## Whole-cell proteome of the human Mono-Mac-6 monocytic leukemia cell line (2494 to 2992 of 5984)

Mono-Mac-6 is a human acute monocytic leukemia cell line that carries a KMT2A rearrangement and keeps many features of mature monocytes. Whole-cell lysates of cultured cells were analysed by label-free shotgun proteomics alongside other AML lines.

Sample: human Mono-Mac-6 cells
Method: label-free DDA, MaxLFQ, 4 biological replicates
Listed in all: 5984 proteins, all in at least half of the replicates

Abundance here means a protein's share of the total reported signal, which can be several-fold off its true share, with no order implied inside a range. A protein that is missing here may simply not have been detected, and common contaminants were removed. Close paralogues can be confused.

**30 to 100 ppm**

| gene | description |
| --- | --- |
| AAAS | Aladin |
| AATF | Protein AATF |
| ABI1 | Abl interactor 1 |
| ACOT13 | Acyl-coenzyme A thioesterase 13 |
| ACOT2 | Acyl-coenzyme A thioesterase 2, mitochondrial |
| ACOT7 | Cytosolic acyl coenzyme A thioester hydrolase |
| ADGRL2 | Adhesion G protein-coupled receptor L2 |
| AFG2A | ATPase family gene 2 protein homolog A |
| AKAP8L | A-kinase anchor protein 8-like |
| AKT1 | RAC-alpha serine/threonine-protein kinase |
| ALAD | Delta-aminolevulinic acid dehydratase |
| ALDH1B1 | Aldehyde dehydrogenase X, mitochondrial |
| ALG1 | Chitobiosyldiphosphodolichol beta-mannosyltransferase |
| ALKBH1 | Nucleic acid dioxygenase ALKBH1 |
| AMPD2 | AMP deaminase 2 |
| ANKFY1 | Rabankyrin-5 |
| ANKRD17 | Ankyrin repeat domain-containing protein 17 |
| ANLN | Anillin |
| AP3S1 | AP-3 complex subunit sigma-1 |
| APBB1IP | Amyloid beta A4 precursor protein-binding family B member 1-interacting protein |
| ARAF | Serine/threonine-protein kinase A-Raf |
| ARF5 | ADP-ribosylation factor 5 |
| ARFGAP1 | ADP-ribosylation factor GTPase-activating protein 1 |
| ARFGEF2 | Brefeldin A-inhibited guanine nucleotide-exchange protein 2 |
| ARHGAP25 | Rho GTPase-activating protein 25 |
| ARHGAP35 | Rho GTPase-activating protein 35 |
| ARIH1 | E3 ubiquitin-protein ligase ARIH1 |
| ARMC1 | Armadillo repeat-containing protein 1 |
| ARMC8 | Armadillo repeat-containing protein 8 |
| ARPC1A | Actin-related protein 2/3 complex subunit 1A |
| ASAP1 | Arf-GAP with SH3 domain, ANK repeat and PH domain-containing protein 1 |
| ASF1A | Histone chaperone ASF1A |
| ASNS | Asparagine synthetase [glutamine-hydrolyzing] |
| ASPH | Aspartyl/asparaginyl beta-hydroxylase |
| ASS1 | Argininosuccinate synthase |
| ATM | Serine-protein kinase ATM |
| ATP6AP1 | V-type proton ATPase subunit S1 |
| ATP6V1D | V-type proton ATPase subunit D |
| BABAM1 | BRISC and BRCA1-A complex member 1 |
| BABAM2 | BRISC and BRCA1-A complex member 2 |
| BAG1 | BAG family molecular chaperone regulator 1 |
| BAG5 | BAG family molecular chaperone regulator 5 |
| BCAT1 | Branched-chain-amino-acid aminotransferase, cytosolic |
| BDH1 | D-beta-hydroxybutyrate dehydrogenase, mitochondrial |
| BIN2 | Bridging integrator 2 |
| BNIP1 | Vesicle transport protein SEC20 |
| BRD2 | Bromodomain-containing protein 2 |
| BRD3 | Bromodomain-containing protein 3 |
| BRI3BP | BRI3-binding protein |
| BST2 | Bone marrow stromal antigen 2 |
| BUD31 | Protein BUD31 homolog |
| C1orf50 | Uncharacterized protein C1orf50 |
| C8orf33 | UPF0488 protein C8orf33 |
| CACNA2D1 | Voltage-dependent calcium channel subunit alpha-2/delta-1 |
| CAMK2G | Calcium/calmodulin-dependent protein kinase type II subunit gamma |
| CAST | Calpastatin |
| CBR3 | Carbonyl reductase [NADPH] 3 |
| CBX4 | E3 SUMO-protein ligase CBX4 |
| CCDC158 | Coiled-coil domain-containing protein 158 |
| CCDC43 | Coiled-coil domain-containing protein 43 |
| CCDC86 | Coiled-coil domain-containing protein 86 |
| CCDC93 | Coiled-coil domain-containing protein 93 |
| CCDC97 | Coiled-coil domain-containing protein 97 |
| CCNT1 | Cyclin-T1 |
| CD33 | Myeloid cell surface antigen CD33 |
| CD74 | HLA class II histocompatibility antigen gamma chain |
| CDC16 | Cell division cycle protein 16 homolog |
| CDC23 | Cell division cycle protein 23 homolog |
| CDC42BPA | Serine/threonine-protein kinase MRCK alpha |
| CDH13 | Cadherin-13 |
| CDK13 | Cyclin-dependent kinase 13 |
| CDK2 | Cyclin-dependent kinase 2 |
| CDK8 | Cyclin-dependent kinase 8 |
| CEP350 | Centrosome-associated protein 350 |
| CEP43 | Centrosomal protein 43 |
| CGGBP1 | CGG triplet repeat-binding protein 1 |
| CHAF1A | Chromatin assembly factor 1 subunit A |
| CHAF1B | Chromatin assembly factor 1 subunit B |
| CHCHD4 | Mitochondrial intermembrane space import and assembly protein 40 |
| CHMP1A | Charged multivesicular body protein 1a |
| CHMP6 | Charged multivesicular body protein 6 |
| CHMP7 | Charged multivesicular body protein 7 |
| CHP1 | Calcineurin B homologous protein 1 |
| CIAO2B | Cytosolic iron-sulfur assembly component 2B |
| CKAP2 | Cytoskeleton-associated protein 2 |
| CNOT3 | CCR4-NOT transcription complex subunit 3 |
| CNOT9 | CCR4-NOT transcription complex subunit 9 |
| COA4 | Cytochrome c oxidase assembly factor 4 homolog, mitochondrial |
| COPS8 | COP9 signalosome complex subunit 8 |
| CPNE8 | Copine-8 |
| CRNKL1 | Crooked neck-like protein 1 |
| CSNK1D | Casein kinase I isoform delta |
| CTDP1 | RNA polymerase II subunit A C-terminal domain phosphatase |
| CTDSPL2 | CTD small phosphatase-like protein 2 |
| CTSL | Procathepsin L |
| CUX1 | Homeobox protein cut-like 1 |
| CWC15 | Spliceosome-associated protein CWC15 homolog |
| CWF19L1 | CWF19-like protein 1 |
| CXXC1 | CXXC-type zinc finger protein 1 |
| CYB5R1 | NADH-cytochrome b5 reductase 1 |
| DBR1 | Lariat debranching enzyme |
| DCAF13 | DDB1- and CUL4-associated factor 13 |
| DCP1A | mRNA-decapping enzyme 1A |
| DCUN1D1 | DCN1-like protein 1 |
| DDX10 | Probable ATP-dependent RNA helicase DDX10 |
| DDX51 | ATP-dependent RNA helicase DDX51 |
| DDX52 | Probable ATP-dependent RNA helicase DDX52 |
| DENND3 | DENN domain-containing protein 3 |
| DHFR | Dihydrofolate reductase |
| DHPS | Deoxyhypusine synthase |
| DIS3L2 | DIS3-like exonuclease 2 |
| DLGAP5 | Disks large-associated protein 5 |
| DNAJA4 | DnaJ homolog subfamily A member 4 |
| DNAJC10 | DnaJ homolog subfamily C member 10 |
| DOCK11 | Dedicator of cytokinesis protein 11 |
| DPM1 | Dolichol-phosphate mannosyltransferase subunit 1 |
| DRAP1 | Dr1-associated corepressor |
| DSC2 | Desmocollin-2 |
| DSTN | Destrin |
| DUSP3 | Dual specificity protein phosphatase 3 |
| EHMT1 | Histone-lysine N-methyltransferase EHMT1 |
| ELMO2 | Engulfment and cell motility protein 2 |
| ELP2 | Elongator complex protein 2 |
| ELP3 | Elongator complex protein 3 |
| EMC7 | Endoplasmic reticulum membrane protein complex subunit 7 |
| EMG1 | Ribosomal RNA small subunit methyltransferase NEP1 |
| EMILIN2 | EMILIN-2 |
| EMSY | BRCA2-interacting transcriptional repressor EMSY |
| ENY2 | Transcription and mRNA export factor ENY2 |
| EPHX1 | Epoxide hydrolase 1 |
| ERCC5 | DNA excision repair protein ERCC-5 |
| ETV6 | Transcription factor ETV6 |
| EXOC1 | Exocyst complex component 1 |
| EXOC8 | Exocyst complex component 8 |
| EXOSC6 | Exosome complex component MTR3 |
| EXOSC7 | Exosome complex component RRP42 |
| EXOSC9 | Exosome complex component RRP45 |
| FADD | FAS-associated death domain protein |
| FADS1 | Acyl-CoA (8-3)-desaturase |
| FAM3C | Protein FAM3C |
| FCER1G | High affinity immunoglobulin epsilon receptor subunit gamma |
| FES | Tyrosine-protein kinase Fes/Fps |
| FLI1 | Friend leukemia integration 1 transcription factor |
| FLYWCH2 | FLYWCH family member 2 |
| FN3KRP | Ketosamine-3-kinase |
| FOCAD | Focadhesin |
| FOXK1 | Forkhead box protein K1 |
| FTH1 | Ferritin heavy chain |
| FUCA2 | Plasma alpha-L-fucosidase |
| FUNDC2 | FUN14 domain-containing protein 2 |
| GAA | Lysosomal alpha-glucosidase |
| GABARAPL2 | Gamma-aminobutyric acid receptor-associated protein-like 2 |
| GALE | UDP-glucose 4-epimerase |
| GCLC | Glutamate--cysteine ligase catalytic subunit |
| GDI1 | Rab GDP dissociation inhibitor alpha |
| GGA2 | ADP-ribosylation factor-binding protein GGA2 |
| GIT1 | ARF GTPase-activating protein GIT1 |
| GLYR1 | Cytokine-like nuclear factor N-PAC |
| GMDS | GDP-mannose 4,6 dehydratase |
| GMPPA | Mannose-1-phosphate guanylyltransferase regulatory subunit alpha |
| GMPPB | Mannose-1-phosphate guanylyltransferase catalytic subunit beta |
| GMPR2 | GMP reductase 2 |
| GNE | Bifunctional UDP-N-acetylglucosamine 2-epimerase/N-acetylmannosamine kinase |
| GNL3L | Guanine nucleotide-binding protein-like 3-like protein |
| GNPAT | Dihydroxyacetone phosphate acyltransferase |
| GOLIM4 | Golgi integral membrane protein 4 |
| GOPC | Golgi-associated PDZ and coiled-coil motif-containing protein |
| GPATCH4 | G patch domain-containing protein 4 |
| GSK3B | Glycogen synthase kinase-3 beta |
| GTF2B | Transcription initiation factor IIB |
| GTF2E2 | Transcription initiation factor IIE subunit beta |
| GTF2F1 | General transcription factor IIF subunit 1 |
| GTF3C2 | General transcription factor 3C polypeptide 2 |
| GTF3C4 | General transcription factor 3C polypeptide 4 |
| GTPBP1 | GTP-binding protein 1 |
| HAGH | Hydroxyacylglutathione hydrolase, mitochondrial |
| HDDC2 | 5'-deoxynucleotidase HDDC2 |
| HDHD2 | Haloacid dehalogenase-like hydrolase domain-containing protein 2 |
| HEATR5B | HEAT repeat-containing protein 5B |
| HELLS | Lymphoid-specific helicase |
| HIBADH | 3-hydroxyisobutyrate dehydrogenase, mitochondrial |
| HIBCH | 3-hydroxyisobutyryl-CoA hydrolase, mitochondrial |
| HLA-DRA | HLA class II histocompatibility antigen, DR alpha chain |
| HLA-DRB1 | HLA class II histocompatibility antigen, DRB1 beta chain |
| HMGCL | Hydroxymethylglutaryl-CoA lyase, mitochondrial |
| HMGN2 | Non-histone chromosomal protein HMG-17 |
| HMGN5 | High mobility group nucleosome-binding domain-containing protein 5 |
| HOMER3 | Homer protein homolog 3 |
| HOOK3 | Protein Hook homolog 3 |
| HSPBP1 | Hsp70-binding protein 1 |
| HTATIP2 | Protein HTATIP2 |
| HVCN1 | Voltage-gated hydrogen channel 1 |
| IFI35 | Interferon-induced 35 kDa protein |
| IGBP1 | Immunoglobulin-binding protein 1 |
| IGF2BP3 | Insulin-like growth factor 2 mRNA-binding protein 3 |
| IGFBP7 | Insulin-like growth factor-binding protein 7 |
| IKBIP | Inhibitor of nuclear factor kappa-B kinase-interacting protein |
| IKBKB | Inhibitor of nuclear factor kappa-B kinase subunit beta |
| INTS13 | Integrator complex subunit 13 |
| INTS4 | Integrator complex subunit 4 |
| INTS5 | Integrator complex subunit 5 |
| IRF3 | Interferon regulatory factor 3 |
| IRGQ | Immunity-related GTPase family Q protein |
| ISY1 | Pre-mRNA-splicing factor ISY1 homolog |
| ITPR1 | Inositol 1,4,5-trisphosphate-gated calcium channel ITPR1 |
| ITSN2 | Intersectin-2 |
| IWS1 | Protein IWS1 homolog |
| JMJD1C | Probable JmjC domain-containing histone demethylation protein 2C |
| KEAP1 | Kelch-like ECH-associated protein 1 |
| KPNA6 | Importin subunit alpha-7 |
| KRR1 | KRR1 small subunit processome component homolog |
| LARS2 | Leucine--tRNA ligase, mitochondrial |
| LCLAT1 | Lysocardiolipin acyltransferase 1 |
| LCP2 | Lymphocyte cytosolic protein 2 |
| LEO1 | RNA polymerase-associated protein LEO1 |
| LRCH3 | DISP complex protein LRCH3 |
| LRRFIP2 | Leucine-rich repeat flightless-interacting protein 2 |
| LUZP1 | Leucine zipper protein 1 |
| LY75 | Lymphocyte antigen 75 |
| LYST | Lysosomal-trafficking regulator |
| MAFG | Transcription factor MafG |
| MAGED2 | Melanoma-associated antigen D2 |
| MAIP1 | m-AAA protease-interacting protein 1, mitochondrial |
| MAP3K20 | Mitogen-activated protein kinase kinase kinase 20 |
| MAP3K7 | Mitogen-activated protein kinase kinase kinase 7 |
| MAP4K4 | Mitogen-activated protein kinase kinase kinase kinase 4 |
| MAP7D3 | MAP7 domain-containing protein 3 |
| MAPRE2 | Microtubule-associated protein RP/EB family member 2 |
| MAVS | Mitochondrial antiviral-signaling protein |
| MAZ | Myc-associated zinc finger protein |
| MCU | Calcium uniporter protein, mitochondrial |
| ME1 | NADP-dependent malic enzyme |
| MEIS1 | Homeobox protein Meis1 |
| METTL13 | eEF1A lysine and N-terminal methyltransferase |
| MGAT2 | Alpha-1,6-mannosyl-glycoprotein 2-beta-N-acetylglucosaminyltransferase |
| MLKL | Mixed lineage kinase domain-like protein |
| MMUT | Methylmalonyl-CoA mutase, mitochondrial |
| MPG | DNA-3-methyladenine glycosylase |
| MPI | Mannose-6-phosphate isomerase |
| MRPL11 | Large ribosomal subunit protein uL11m |
| MRPL14 | Large ribosomal subunit protein uL14m |
| MRPL15 | Large ribosomal subunit protein uL15m |
| MRPL17 | Large ribosomal subunit protein bL17m |
| MRPL19 | Large ribosomal subunit protein bL19m |
| MRPL43 | Large ribosomal subunit protein mL43 |
| MRPL45 | Large ribosomal subunit protein mL45 |
| MRPL47 | Large ribosomal subunit protein uL29m |
| MRPL49 | Large ribosomal subunit protein mL49 |
| MRPL53 | Large ribosomal subunit protein mL53 |
| MRPS16 | Small ribosomal subunit protein bS16m |
| MRPS18A | Large ribosomal subunit protein mL66 |
| MRPS30 | Large ribosomal subunit protein mL65 |
| MRPS31 | Small ribosomal subunit protein mS31 |
| MRPS34 | Small ribosomal subunit protein mS34 |
| MSTO1 | Protein misato homolog 1 |
| MT2A/MT1G | Metallothionein-2 |
| MTMR6 | Phosphatidylinositol-3,5-bisphosphate 3-phosphatase MTMR6 |
| NAA25 | N-alpha-acetyltransferase 25, NatB auxiliary subunit |
| NBAS | NBAS subunit of NRZ tethering complex |
| NBN | Nibrin |
| NCAPD3 | Condensin-2 complex subunit D3 |
| NCF4 | Neutrophil cytosol factor 4 |
| NDUFA10 | NADH dehydrogenase [ubiquinone] 1 alpha subcomplex subunit 10, mitochondrial |
| NDUFA6 | NADH dehydrogenase [ubiquinone] 1 alpha subcomplex subunit 6 |
| NDUFAF2 | NADH dehydrogenase [ubiquinone] 1 alpha subcomplex assembly factor 2 |
| NDUFS6 | NADH dehydrogenase [ubiquinone] iron-sulfur protein 6, mitochondrial |
| NDUFV2 | NADH dehydrogenase [ubiquinone] flavoprotein 2, mitochondrial |
| NEU1 | Sialidase-1 |
| NGLY1 | Peptide-N(4)-(N-acetyl-beta-glucosaminyl)asparagine amidase |
| NHLRC2 | NHL repeat-containing protein 2 |
| NIF3L1 | NIF3-like protein 1 |
| NIPSNAP3A | Protein NipSnap homolog 3A |
| NMI | N-myc-interactor |
| NOL11 | Nucleolar protein 11 |
| NOL8 | Nucleolar protein 8 |
| NRBP1 | Nuclear receptor-binding protein |
| NSDHL | Sterol-4-alpha-carboxylate 3-dehydrogenase, decarboxylating |
| NTMT1 | N-terminal Xaa-Pro-Lys N-methyltransferase 1 |
| NTPCR | Cancer-related nucleoside-triphosphatase |
| NUDCD3 | NudC domain-containing protein 3 |
| NUDT1 | Oxidized purine nucleoside triphosphate hydrolase |
| NUMB | Protein numb homolog |
| NUP37 | Nucleoporin Nup37 |
| NUSAP1 | Nucleolar and spindle-associated protein 1 |
| NVL | Nuclear valosin-containing protein-like |
| OSTC | Oligosaccharyltransferase complex subunit OSTC |
| PAK1IP1 | p21-activated protein kinase-interacting protein 1 |
| PARN | Poly(A)-specific ribonuclease PARN |
| PATL1 | Protein PAT1 homolog 1 |
| PCBD1 | Pterin-4-alpha-carbinolamine dehydratase |
| PCF11 | Pre-mRNA cleavage complex 2 protein Pcf11 |
| PCYOX1 | Prenylcysteine oxidase 1 |
| PEF1 | Peflin |
| PELO | Protein pelota homolog |
| PFDN4 | Prefoldin subunit 4 |
| PHF6 | PHD finger protein 6 |
| PHKB | Phosphorylase b kinase regulatory subunit beta |
| PIK3AP1 | Phosphoinositide 3-kinase adapter protein 1 |
| PIK3CD | Phosphatidylinositol 4,5-bisphosphate 3-kinase catalytic subunit delta isoform |
| PIK3CG | Phosphatidylinositol 4,5-bisphosphate 3-kinase catalytic subunit gamma isoform |
| PITHD1 | PITH domain-containing protein 1 |
| PLAUR | Urokinase plasminogen activator surface receptor |
| PLBD2 | Putative phospholipase B-like 2 |
| PLCB3 | 1-phosphatidylinositol 4,5-bisphosphate phosphodiesterase beta-3 |
| PLCG1 | 1-phosphatidylinositol 4,5-bisphosphate phosphodiesterase gamma-1 |
| PLIN2 | Perilipin-2 |
| PMM2 | Phosphomannomutase 2 |
| PNKP | Bifunctional polynucleotide phosphatase/kinase |
| POGLUT3 | Protein O-glucosyltransferase 3 |
| POLA2 | DNA polymerase alpha subunit B |
| POLD3 | DNA polymerase delta subunit 3 |
| POLE4 | DNA polymerase epsilon subunit 4 |
| POLR2E | DNA-directed RNA polymerases I, II, and III subunit RPABC1 |
| PPP1CC | Serine/threonine-protein phosphatase PP1-gamma catalytic subunit |
| PPP1R14B | Protein phosphatase 1 regulatory subunit 14B |
| PPP1R9B | Neurabin-2 |
| PPP2R5C | Serine/threonine-protein phosphatase 2A 56 kDa regulatory subunit gamma isoform |
| PPP4C | Serine/threonine-protein phosphatase 4 catalytic subunit |
| PPWD1 | Peptidylprolyl isomerase domain and WD repeat-containing protein 1 |
| PQBP1 | Polyglutamine-binding protein 1 |
| PRCC | Proline-rich protein PRCC |
| PRIM1 | DNA primase small subunit |
| PRKAA1 | 5'-AMP-activated protein kinase catalytic subunit alpha-1 |
| PRKACA | cAMP-dependent protein kinase catalytic subunit alpha |
| PRKRA | Interferon-inducible double-stranded RNA-dependent protein kinase activator A |
| PRMT3 | Protein arginine N-methyltransferase 3 |
| PRP4K | Serine/threonine-protein kinase PRP4 homolog |
| PRPF38A | Pre-mRNA-splicing factor 38A |
| PRPF38B | Pre-mRNA-splicing factor 38B |
| PRPSAP1 | Phosphoribosyl pyrophosphate synthase-associated protein 1 |
| PRPSAP2 | Phosphoribosyl pyrophosphate synthase-associated protein 2 |
| PRRC1 | Protein PRRC1 |
| PSME3IP1 | PSME3-interacting protein |
| PSPH | Phosphoserine phosphatase |
| PTDSS1 | Phosphatidylserine synthase 1 |
| PTP4A2 | Protein tyrosine phosphatase type IVA 2 |
| PTPN2 | Tyrosine-protein phosphatase non-receptor type 2 |
| PTRH2 | Peptidyl-tRNA hydrolase 2, mitochondrial |
| PTTG1IP | Pituitary tumor-transforming gene 1 protein-interacting protein |
| PUS7 | Pseudouridylate synthase 7 homolog |
| PWP1 | Periodic tryptophan protein 1 homolog |
| QRICH1 | Transcriptional regulator QRICH1 |
| QSOX1 | Sulfhydryl oxidase 1 |
| RAB18 | Ras-related protein Rab-18 |
| RAB21 | Ras-related protein Rab-21 |
| RAB4A | Ras-related protein Rab-4A |
| RAB5A | Ras-related protein Rab-5A |
| RABEP2 | Rab GTPase-binding effector protein 2 |
| RAF1 | RAF proto-oncogene serine/threonine-protein kinase |
| RBM12B | RNA-binding protein 12B |
| RBM34 | RNA-binding protein 34 |
| RBM5 | RNA-binding protein 5 |
| RDH11 | Retinol dehydrogenase 11 |
| RENBP | N-acylglucosamine 2-epimerase |
| RER1 | Protein RER1 |
| RETSAT | All-trans-retinol 13,14-reductase |
| REXO2 | Oligoribonuclease, mitochondrial |
| REXO4 | RNA exonuclease 4 |
| RFT1 | Man(5)GlcNAc(2)-PP-dolichol translocation protein RFT1 |
| RHOXF2 | Rhox homeobox family member 2 |
| RING1 | E3 ubiquitin-protein ligase RING1 |
| RIOK1 | Serine/threonine-protein kinase RIO1 |
| RMC1 | Regulator of MON1-CCZ1 complex |
| RMDN1 | Regulator of microtubule dynamics protein 1 |
| RNF2 | E3 ubiquitin-protein ligase RING2 |
| RNF214 | RING finger protein 214 |
| RNGTT | mRNA-capping enzyme |
| RNMT | mRNA cap guanine-N(7) methyltransferase |
| RP2 | Protein XRP2 |
| RPP30 | Ribonuclease P protein subunit p30 |
| RPTOR | Regulatory-associated protein of mTOR |
| RRP15 | RRP15-like protein |
| SAAL1 | Protein SAAL1 |
| SAMSN1 | SAM domain-containing protein SAMSN-1 |
| SAR1B | Small COPII coat GTPase SAR1B |
| SBNO1 | Protein strawberry notch homolog 1 |
| SDF4 | 45 kDa calcium-binding protein |
| SEC24B | Protein transport protein Sec24B |
| SELENOF | Selenoprotein F |
| SEPHS1 | Selenide, water dikinase 1 |
| SHOC2 | Leucine-rich repeat protein SHOC-2 |
| SLC25A22 | Mitochondrial glutamate carrier 1 |
| SLC38A10 | Solute carrier family 38 member 10 |
| SLC39A11 | Zinc transporter ZIP11 |
| SLC44A1 | Choline transporter-like protein 1 |
| SLC7A1 | High affinity cationic amino acid transporter 1 |
| SLFN11 | Schlafen family member 11 |
| SMAD4 | Mothers against decapentaplegic homolog 4 |
| SMAP2 | Stromal membrane-associated protein 2 |
| SNAP29 | Synaptosomal-associated protein 29 |
| SNAPIN | SNARE-associated protein Snapin |
| SNCA | Alpha-synuclein |
| SNF8 | Vacuolar-sorting protein SNF8 |
| SNRPF | Small nuclear ribonucleoprotein F |
| SNUPN | Snurportin-1 |
| SNX12 | Sorting nexin-12 |
| SOAT1 | Sterol O-acyltransferase 1 |
| SPC24 | Kinetochore protein Spc24 |
| SPOUT1 | 28S rRNA (uridine-N(3))-methyltransferase |
| SPTLC2 | Serine palmitoyltransferase 2 |
| SQLE | Squalene monooxygenase |
| SRA1 | Steroid receptor RNA activator 1 |
| SRSF4 | Serine/arginine-rich splicing factor 4 |
| SSU72 | RNA polymerase II subunit A C-terminal domain phosphatase SSU72 |
| STAM | Signal transducing adapter molecule 1 |
| STAMBP | STAM-binding protein |
| STAT5A | Signal transducer and activator of transcription 5A |
| STAT6 | Signal transducer and activator of transcription 6 |
| STAU2 | Double-stranded RNA-binding protein Staufen homolog 2 |
| STRBP | Spermatid perinuclear RNA-binding protein |
| STRN4 | Striatin-4 |
| STX12 | Syntaxin-12 |
| SURF6 | Surfeit locus protein 6 |
| SUZ12 | Polycomb protein SUZ12 |
| SYNE3 | Nesprin-3 |
| TACO1 | Translational activator of cytochrome c oxidase 1 |
| TAP1 | Antigen peptide transporter 1 |
| TBC1D13 | TBC1 domain family member 13 |
| TBC1D15 | TBC1 domain family member 15 |
| TBC1D4 | TBC1 domain family member 4 |
| TDRD7 | Tudor domain-containing protein 7 |
| TELO2 | Telomere length regulation protein TEL2 homolog |
| TERF2IP | Telomeric repeat-binding factor 2-interacting protein 1 |
| TEX10 | Testis-expressed protein 10 |
| TEX2 | Testis-expressed protein 2 |
| TEX264 | Testis-expressed protein 264 |
| TFB2M | Dimethyladenosine transferase 2, mitochondrial |
| TIA1 | Cytotoxic granule associated RNA binding protein TIA1 |
| TIMM10 | Mitochondrial import inner membrane translocase subunit Tim10 |
| TIMMDC1 | Complex I assembly factor TIMMDC1, mitochondrial |
| TK1 | Thymidine kinase |
| TMA16 | Translation machinery-associated protein 16 |
| TMED7/TICAM2 | Transmembrane emp24 domain-containing protein 7 |
| TMEM41B | Transmembrane protein 41B |
| TNFAIP8L2 | Tumor necrosis factor alpha-induced protein 8-like protein 2 |
| TP53RK | EKC/KEOPS complex subunit TP53RK |
| TRAF3IP3 | TRAF3-interacting JNK-activating modulator |
| TRIM21 | E3 ubiquitin-protein ligase TRIM21 |
| TRIM33 | E3 ubiquitin-protein ligase TRIM33 |
| TRIP11 | Thyroid receptor-interacting protein 11 |
| TRMT1L | tRNA (guanine(27)-N(2))-dimethyltransferase |
| TRMT2A | tRNA (uracil-5-)-methyltransferase homolog A |
| TRMT6 | tRNA (adenine(58)-N(1))-methyltransferase non-catalytic subunit TRM6 |
| TSC22D4 | TSC22 domain family protein 4 |
| TSG101 | Tumor susceptibility gene 101 protein |
| TTC4 | Tetratricopeptide repeat protein 4 |
| TUBB4A | Tubulin beta-4A chain |
| TXLNG | Gamma-taxilin |
| TXN2 | Thioredoxin, mitochondrial |
| UBAC2 | Ubiquitin-associated domain-containing protein 2 |
| UBAP2 | Ubiquitin-associated protein 2 |
| UBE2G2 | Ubiquitin-conjugating enzyme E2 G2 |
| UBE2J1 | Ubiquitin-conjugating enzyme E2 J1 |
| UBE2L6 | Ubiquitin/ISG15-conjugating enzyme E2 L6 |
| UBE2S | Ubiquitin-conjugating enzyme E2 S |
| UBE3C | Ubiquitin-protein ligase E3C |
| UBE4B | Ubiquitin conjugation factor E4 B |
| UBL4A | Ubiquitin-like protein 4A |
| UBLCP1 | Ubiquitin-like domain-containing CTD phosphatase 1 |
| UGDH | UDP-glucose 6-dehydrogenase |
| UPF2 | Regulator of nonsense transcripts 2 |
| UPF3B | Regulator of nonsense transcripts 3B |
| UQCR10 | Cytochrome b-c1 complex subunit 9 |
| UQCRQ | Cytochrome b-c1 complex subunit 8 |
| USP47 | Ubiquitin carboxyl-terminal hydrolase 47 |
| UTP15 | U3 small nucleolar RNA-associated protein 15 homolog |
| UTP4 | U3 small nucleolar RNA-associated protein 4 homolog |
| UTP6 | U3 small nucleolar RNA-associated protein 6 homolog |
| VAMP3 | Vesicle-associated membrane protein 3 |
| VIPAS39 | Spermatogenesis-defective protein 39 homolog |
| VPS11 | Vacuolar protein sorting-associated protein 11 homolog |
| VPS13A | Intermembrane lipid transfer protein VPS13A |
| VPS16 | Vacuolar protein sorting-associated protein 16 homolog |
| VPS18 | Vacuolar protein sorting-associated protein 18 homolog |
| VPS26A | Vacuolar protein sorting-associated protein 26A |
| VPS33A | Vacuolar protein sorting-associated protein 33A |
| VPS33B | Vacuolar protein sorting-associated protein 33B |
| VPS35L | VPS35 endosomal protein-sorting factor-like |
| VPS36 | Vacuolar protein-sorting-associated protein 36 |
| VPS4A | Vacuolar protein sorting-associated protein 4A |
| WASF2 | Actin-binding protein WASF2 |
| WASHC2A | WASH complex subunit 2A |
| WASHC5 | WASH complex subunit 5 |
| WDR26 | WD repeat-containing protein 26 |
| WDR44 | WD repeat-containing protein 44 |
| WDR55 | WD repeat-containing protein 55 |
| WDR74 | WD repeat-containing protein 74 |
| WDR75 | WD repeat-containing protein 75 |
| WIZ | Protein Wiz |
| WRNIP1 | ATPase WRNIP1 |
| WTAP | Pre-mRNA-splicing regulator WTAP |
| YTHDC1 | YTH domain-containing protein 1 |
| ZC3HC1 | Zinc finger C3HC-type protein 1 |
| ZMYM2 | Zinc finger MYM-type protein 2 |
| ZMYM4 | Zinc finger MYM-type protein 4 |
| ZMYND8 | MYND-type zinc finger-containing chromatin reader ZMYND8 |
| ZNF143 | Zinc finger protein 143 |
| ZNF512 | Zinc finger protein 512 |
| ZNF516 | Zinc finger protein 516 |